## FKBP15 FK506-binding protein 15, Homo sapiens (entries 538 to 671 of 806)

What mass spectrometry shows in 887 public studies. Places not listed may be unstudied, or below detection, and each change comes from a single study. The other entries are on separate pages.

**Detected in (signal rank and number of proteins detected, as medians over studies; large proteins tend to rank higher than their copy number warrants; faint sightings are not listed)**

pluripotent stem cell-derived neurons [rank 2700 of 4100 (1 study)]
Caco-2 cells [rank 3600 of 6800 (3 studies, 3200 to 3700)]
A549-ACE2 cells (Homo sapiens with Severe acute respiratory syndrome-related coronavirus) [rank 3300 of 5700 (1 study)]
ovarian carcinoma [rank 2900 of 4400 (1 study)]
hESC-derived organoids [rank 3700 of 7200 (1 study)]
SW1463 cells [rank 4100 of 8600 (1 study)]
gingival fibroblasts (Homo sapiens with Human alphaherpesvirus 1) [rank 3200 of 5200 (1 study)]
vertebra bone marrow [rank 3300 of 5400 (1 study)]
medulloblastoma [rank 3900 of 7700 (2 studies, 3600 to 4300)]
Ewing sarcoma xenograft tumors (Homo sapiens with Mus musculus) [rank 3400 of 5600 (1 study)]
umbilical vein endothelial cells [rank 3500 of 5900 (3 studies, 3100 to 4100)]
soleus muscle [rank 3400 of 5800 (1 study)]
HEK293T cells (Homo sapiens with Severe acute respiratory syndrome coronavirus 2) [rank 3300 of 5200 (1 study)]
THP-1 cells (Homo sapiens with Semliki Forest virus) [rank 3200 of 4900 (1 study)]
iPSC-derived cortical neurons [rank 3100 of 4600 (1 study)]
HEK293A cells [rank 3000 of 4400 (1 study)]
induced pluripotent stem cells [rank 4000 of 7700 (9 studies, middle half 3500 to 4300)]
iPSC-derived neurons [rank 4000 of 7400 (4 studies, 2900 to 4400)]
temporal cortex [rank 3400 of 5300 (1 study)]
high-grade glioma [rank 3200 of 4600 (1 study)]
intestinal epithelial cell monolayers [rank 3500 of 5500 (1 study)]
cerebral cortex [rank 3500 of 5600 (3 studies, 2200 to 3500)]
LGG275 astrocytoma cells [rank 3400 of 5300 (1 study)]
thoracic aorta [rank 3900 of 6800 (1 study)]
exocrine pancreas parenchyma [rank 3600 of 5900 (1 study)]
testis [rank 3600 of 5700 (1 study)]
DU145 cells [rank 3800 of 6200 (2 studies, 3500 to 4000)]
medulloblastoma tumor [rank 4400 of 8300 (1 study)]
substantia nigra [rank 3500 of 5200 (1 study)]
A375R cells [rank 3600 of 5600 (1 study)]
proximal tubular epithelial cells [rank 3900 of 6400 (1 study)]
Calu-3 cells [rank 4200 of 7400 (1 study)]
double-positive cells [rank 3700 of 5800 (1 study)]
HEL cells [rank 3600 of 5500 (1 study)]
interventricular septum [rank 3600 of 5400 (1 study)]
cortical organoids [rank 3400 of 4900 (3 studies, 880 to 3500)]
choroid plexus organoids [rank 3900 of 6300 (1 study)]
T-REx-293 cells [rank 4200 of 7100 (2 studies, 3500 to 4800)]
neurons [rank 3800 of 5800 (1 study)]
anterior lens capsule [rank 3700 of 5500 (1 study)]
telencephalic organoids [rank 3900 of 5900 (1 study)]
SET-2 cells [rank 3900 of 5900 (1 study)]
GP2d cells [rank 4100 of 6200 (1 study)]
hippocampal graft (Homo sapiens with Mus musculus) [rank 4500 of 7600 (1 study)]
myocardium [rank 4000 of 6000 (1 study)]
induced hepatocytes [rank 4000 of 5900 (1 study)]
OV81.2 cells [rank 4500 of 7200 (1 study)]
CD8+ CAR-T cells [rank 4300 of 6400 (1 study)]
IMR-90 cells [rank 4800 of 7500 (1 study)]
lung adenocarcinoma cells [rank 4700 of 7100 (2 studies, 3500 to 5900)]
jejunal enteroids [rank 4600 of 6700 (1 study)]
iPSC-derived dopaminergic neurons [rank 5700 of 8800 (1 study)]
HEK293 Flp-In cells [rank 5600 of 8400 (1 study)]
neural stem cells [rank 5600 of 8400 (2 studies, 4400 to 6800)]

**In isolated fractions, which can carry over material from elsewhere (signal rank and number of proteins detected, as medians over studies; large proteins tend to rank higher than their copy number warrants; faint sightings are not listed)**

fibroblasts, organelles (Homo sapiens with Murine respirovirus) [rank 250 of 6700 (1 study)]
fibroblasts, organelles [rank 270 of 6700 (1 study)]
A549 cells, early endosomes (Homo sapiens with Influenza A virus) [rank 560 of 7400 (1 study)]
HepG2 cells, mitochondria [rank 330 of 1700 (1 study)]
A549 cells, late endosomes (Homo sapiens with Influenza A virus) [rank 770 of 7200 (1 study)]
MRC-5 cells, membranes [rank 610 of 2800 (1 study)]
seminal plasma, extracellular vesicles [rank 620 of 2200 (1 study)]
fibroblasts, nucleus [rank 1300 of 6600 (1 study)]
Huh7 cells, cytoplasm [rank 1400 of 5700 (1 study)]
fibroblasts, nucleus (Homo sapiens with Murine respirovirus) [rank 1500 of 6600 (1 study)]
naive pluripotent stem cells, chromatin [rank 1400 of 5600 (1 study)]
K562 cells, NP-40-soluble fraction [rank 1400 of 5400 (1 study)]
fibroblasts, cytosol [rank 1500 of 6100 (1 study)]
fibroblasts, cytosol (Homo sapiens with Murine respirovirus) [rank 1700 of 5900 (1 study)]
engineered vascular tissue, soluble extract [rank 2100 of 8100 (1 study)]
engineered vascular tissue, ECM-enriched extract (guanidine) [rank 2100 of 7800 (1 study)]

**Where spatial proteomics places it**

endoplasmic reticulum (UniProt gives cytoplasm and cell projection) [A549 cells]

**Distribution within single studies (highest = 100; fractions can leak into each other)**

thyroid cancer cells 100, central nervous system cancer cell lines 81, kidney cancer cell lines 74, skin cancer cell lines 69, down to autonomic ganglia cancer cell lines 40
MCF7 cells 100, HCC1937 cells 89, HCC70 cells 87, HCC1187 cells 76, down to HCC1569 cells 55
Kupffer cells 100, hepatic stellate cells 27, liver sinusoidal endothelial cells 22, hepatocytes 14
foreskin fibroblasts 100, embryoid bodies 42, induced pluripotent stem cells 41
RKO cells 100, HT-29 cells 71, induced pluripotent stem cells 54
foreskin fibroblasts 100, embryoid bodies 55, embryonic stem cells 55
foreskin fibroblasts 100, embryoid bodies 59, embryonic stem cells 46
A-498 cells 100, ECRF24 cells 52, Caki-2 cells 40, ACHN cells 36, down to Caki-1 cells 25
Mono-Mac-6 cells 100, OCI-AML3 cells 88, ML-2 cells 83, MM1 cells 83, down to ME-1 cells 16
SK-MEL-3 cells 100, G-361 cells 72, SH-4 cells 45, A375 cells 42, down to SK-MEL-1 cells 32
COR-L24 cells 100, KYSE-270 cells 70, SU.86.86 cells 48, TT cells 45
HUVEC 100, iPSC-derived endothelial cells 89, induced pluripotent stem cells 28
CAL-33 cells 100, SK-N-AS cells 61, Jurkat cells 60, HEK293T cells 49
RPE1 cells 100, HEK293T cells 63, HCT116 cells 55, U2OS cells 53
SNU-387 cells 100, Huh7 cells 45, PH5CH hepatocytes 40, HuH-1 cells 39, down to PLC/PRF/5 cells 27
MCF7 cells 100, NCI-H1975 cells 91, Jurkat cells 78, SK-MEL-2 cells 68, down to K562 cells 47
Panc 10.05 cells 100, SW1990 cells 89, HPAC cells 67, PANC-1 cells 66, down to AsPC-1 cells 45
SNU-387 cells 100, Huh7 cells 46, PH5CM-LTb1 cells 43, PH5CH cells 41, down to PLC/PRF/5 cells 28
fractions of HEK293T cells: whole 100, REEP5-positive ER membrane vesicles 59, microsomes 47

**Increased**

EBV infection (14 days) vs uninfected [primary B cells isolated from human peripheral blood and cultured]: 1.3-fold (n=3)
24 h after induction vs uninduced, both DMSO vehicle [chromatin fraction of human BLaER1 cells]: 1.6-fold (n=3)
hESC-macrophage engraftment vs no macrophages, day 14 [engineered cardiac microtissues from human embryonic stem cell-derived cardiomyocytes and fibroblasts]: 1.5-fold (n=9)
96 h after BCR stimulation vs before stimulation [primary chronic lymphocytic leukemia B cells from peripheral blood of patients, cultured ex vivo]: 1.8-fold (n=6)
90 days of differentiation vs undifferentiated stem cells [human neocortex-derived neuroepithelial stem cell cultures]: 3-fold (n=3)
ATP5F1B knockout vs wild type [human HEK293 cells]: 1.5-fold (n=3)
TSPAN3 overexpression vs CD63 overexpression [extracellular vesicles from human HEK-293T cells]: 2.4-fold (n=3)
day 7 vs day 0 of differentiation [human imBMEP-A immortalized bone marrow erythroid progenitor cells]: 1.6-fold (n=8)
induced hepatocytes vs iPSCs, both control [induced hepatocytes differentiated from human iPSCs in culture vs human induced pluripotent stem cells]: 1.7-fold (n=5)
Ngn2-induced neurons (18 days) vs hiPSCs [human hiPSC-derived Ngn2-induced neurons vs human hiPSCs]: 2.2-fold (n=2)
iPSC 201B7 vs parental dermal fibroblasts [human induced pluripotent stem cells 201B7 vs human dermal fibroblasts HDF1388 in culture]: 4.5-fold (n=3)
iPSC-derived endothelial cells (day 21) vs undifferentiated iPSCs [human iPSC-derived endothelial cells vs human induced pluripotent stem cells]: 3.2-fold (n=3)
day 17 of differentiation vs day 0 [human induced pluripotent stem cells differentiated into keratinocytes in culture]: 1.7-fold (n=5)
day 21 of differentiation vs day 0 iPSCs [human Ff-I01 iPSCs differentiated into hepatocyte-like cells in 2D culture]: 1.9-fold (n=3)
apical-out suspension culture vs Matrigel culture, both in differentiation medium for 6 days [human jejunal enteroids derived from adult stem cells]: 1.8-fold (n=4)
ATP6V1E1 knockdown vs non-targeting control [lysosomes isolated by Lyso-IP from human K562 CRISPRi cells (total lysosomal extract)]: 1.5-fold (n=3)
CL1-5 cell line vs CL1-0 cell line [membrane proteins from human lung adenocarcinoma cell lines]: quantified only in CL1-5 (n=3)
wild-type COX4I1 cDNA vs empty vector [mitochondria isolated from COX4I1-knockout human MOLM-13 leukemia cells]: 1.3-fold (n=3)
CAF-induced MDSC vs immature dendritic cells [monocyte-derived myeloid cells from healthy human blood donors]: 1.9-fold (n=3)
ZNF217 knockout vs wild type [human RC-K8 lymphoma cell clones]: 1.3-fold (n=4)
day 8 vs day 0 of neuronal induction, 2D culture [human ReNcell neural stem cells differentiated into neurons]: 1.4-fold (n=2)
MZ1-resistant vs parental [human SUM159 breast cancer cells]: 1.7-fold (n=4)
PMA-differentiated M0 macrophages vs undifferentiated THP-1 monocytes [PMA-differentiated human THP-1 macrophages vs human THP-1 cells]: 2.4-fold (n=3)
2% DMSO vs N2B27 medium without DMSO [human naive pluripotent stem cells differentiated in 2D culture toward trophectoderm]: 1.7-fold
prostratin vs untreated [human U1 promonocytic cells latently infected with HIV-1]: 1.4-fold (n=3)

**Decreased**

22Rv1 prostate cancer cells vs benign RWPE-1 cells, both in MEM [human 22Rv1 prostate cancer cells vs human RWPE-1 benign prostate epithelial cells]: 1.7-fold (n=3)
Alzheimer's disease vs age-matched controls [angular gyrus of human brain, sarkosyl-insoluble fraction]: 3.1-fold (n=44)
colon tumour vs non-tumour mucosa [extracellular vesicles isolated from the interstitium of human colon tissue]: 2.8-fold (n=10)
120 days of differentiation vs undifferentiated stem cells [human neocortex-derived neuroepithelial stem cell cultures]: 2.6-fold (n=2)
doxycycline-induced EWSR1-FLI1 knockdown vs untreated [human EW-22 Ewing sarcoma cells with doxycycline-inducible EWSR1-FLI1 shRNA]: 1.8-fold (n=3)
invasive carcinoma vs FOXJ1-negative epithelium [laser-microdissected epithelial cells from human fallopian tube lesions and high-grade serous carcinoma]: 1.6-fold (n=6)
MG132 vs DMSO in cysteine-free medium [human HEK293T cells]: 1.8-fold (n=4)
LYSET knockout vs wild type [lysosomes purified from human HEK293T cells]: 2.9-fold (n=3)
pro-fibrotic conditions (no bFGF, higher seeding density) vs control (bFGF) [decellularized extracellular matrix deposited by iPSC-derived cardiac fibroblasts]: 2.1-fold (n=3)
day 7 of differentiation vs day 0 iPSCs [human Ff-I01 iPSCs differentiated into hepatocyte-like cells in 2D culture]: 1.5-fold (n=3)
chronic BRAF-inhibitor resistant vs parental, both DMSO-treated [human K029A melanoma cells]: 1.7-fold (n=3)
imatinib-resistant ImR vs parental K562, both drug-free [human K562 chronic myeloid leukemia cells and their imatinib-resistant derivative ImR]: 1.5-fold (n=4)
LNCaP prostate cancer cells vs benign RWPE-1 cells, both in MEM [human LNCaP prostate cancer cells vs human RWPE-1 benign prostate epithelial cells]: 1.6-fold (n=3)
ruxolitinib vs untreated, both in hypoxia (1% O2) [mitochondria isolated from human MCF-7 cells]: 1.8-fold
MDA-MB-231 triple-negative breast cancer cells vs non-tumorigenic MCF-10A cells [human MDA-MB-231 breast cancer cells vs human MCF-10A breast epithelial cells]: 2.1-fold (n=9)
formalin-fixed paraffin-embedded vs fresh frozen preservation [WHO grade I meningioma tumour tissue from patients]: 1.5-fold (n=8)
100 nM crenolanib vs DMSO control [human MOLM-14 acute myeloid leukemia cells]: 1.3-fold (n=3)
PC3 prostate cancer cells vs benign RWPE-1 cells, both in MEM [human PC3 prostate cancer cells vs human RWPE-1 benign prostate epithelial cells]: 1.7-fold (n=3)
retinoic acid then retinoic acid plus TPA in 10% FBS for 6 days vs undifferentiated [human SH-SY5Y neuroblastoma cells]: 1.5-fold (n=3)